Pxdc1 (PX domain-containing protein 1) in Mus musculus

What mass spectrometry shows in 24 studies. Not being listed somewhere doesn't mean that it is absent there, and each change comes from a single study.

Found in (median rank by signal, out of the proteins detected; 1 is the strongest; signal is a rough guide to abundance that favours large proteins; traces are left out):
• nucleus pulposus  #2200 of 4300 (1 study)
• lung  #2900 of 5700 (3 studies, 2700 to 5400)
• liver  #4300 of 7100 (10 studies, middle half 3400 to 5000)
• cortical astrocytes  #4100 of 6500 (1 study)
• glomeruli  #5200 of 9700 (1 study)
• glomerulus  #4400 of 6300 (1 study)
• hepatocytes  #5000 of 7700 (2 studies, 4900 to 5000)
• C2C12 cells  #5000 of 7200 (1 study)
• embryonic fibroblasts  #5200 of 7700 (1 study)

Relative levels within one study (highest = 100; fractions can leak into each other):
• liver 100, brain 28, kidney 25

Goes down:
• LPS and IL-4 (24 h) vs naive, in CD19+ B cells sorted from lymph nodes of adult C57BL/6 mice: 3× (n=3)
• TLR9 ligand added vs none, in wild-type B cells stimulated with anti-IgM and anti-CD40, in splenic CD23+ B cells from mice, purified and stimulated in vitro: 2.4× (n=4)
• TLR9 ligand added vs none, in Rock1 knockout B cells stimulated with anti-IgM and anti-CD40, in splenic CD23+ B cells from mice, purified and stimulated in vitro: 2.3× (n=4)
• anti-CD40 (40 h) vs naive, in B cells purified from lymph nodes of adult C57BL/6 mice: 5.5× (n=3)
• anti-CD40 + IL-4 (40 h) vs naive, in B cells purified from lymph nodes of adult C57BL/6 mice: 2.4× (n=3)
• anti-IgM (40 h) vs naive, in B cells purified from lymph nodes of adult C57BL/6 mice: 2.9× (n=3)
• anti-IgM + anti-CD40 (40 h) vs naive, in B cells purified from lymph nodes of adult C57BL/6 mice: 5.1× (n=3)
• Zbed6 knockout vs wild type, in C2C12 mouse myoblast cells: 5.4×

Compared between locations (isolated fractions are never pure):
• liver vs brain, in Mus musculus: 3.5× higher (n=2)

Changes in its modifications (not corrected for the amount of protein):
• S150 phosphorylation (Q8JZU6): HBSS starvation (1 h) vs fed DMEM, in ULK1-re-expressing cells, in ULK1/ULK2 double knockout mouse embryonic fibroblasts: 2.7× lower (n=5)